**rpl14 (Large ribosomal subunit protein uL14c), Glycine max**

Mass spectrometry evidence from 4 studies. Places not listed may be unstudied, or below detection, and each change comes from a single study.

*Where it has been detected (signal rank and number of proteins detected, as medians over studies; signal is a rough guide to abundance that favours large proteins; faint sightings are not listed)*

  leaf	#690 of 1900 (3 studies, 590 to 1800)
  leaf (Glycine max with Tetranychus urticae)	#560 of 840 (1 study)
  alternative protein food	#2500 of 4300 (1 study)